# folD2 (Bifunctional protein FolD 2), Pseudomonas putida

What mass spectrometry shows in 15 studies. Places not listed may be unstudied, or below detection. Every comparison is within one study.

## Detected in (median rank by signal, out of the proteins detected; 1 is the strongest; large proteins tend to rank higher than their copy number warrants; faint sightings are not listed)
- cultured cells; no. 630 of 2000 (15 studies, middle half 540 to 690)

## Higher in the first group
- Pseudomonas putida KT2440 strain HGL0638 cultured in M9 glucose medium; isoprenol vs no isoprenol: 1.8x (n=3)
- genome-reduced Pseudomonas putida KT2440 SEM1.4 cells grown on acetate minimal medium; acetate-evolved clone vs parental strain, both grown in 100 mM acetate: 1.8x (n=4)

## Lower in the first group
- Pseudomonas putida KT2440 wild-type strain cultures; acetate vs glucose as carbon source: 1.7x (n=3)
- Pseudomonas putida KT2440 CRISPRi strains engineered for isoprenol production; CRISPRi PP_0368+PP_0528+PP_0812 vs control strain: 1.6x (n=3)
- Pseudomonas putida KT2440 CRISPRi strains engineered for isoprenol production; CRISPRi PP_0814+PP_0815+PP_1506 vs control strain: 2.1x (n=3)
- Pseudomonas putida KT2440 cells in early exponential growth; 30 mM NaF vs no NaF in PP_3125 deletion: 1.7x (n=3)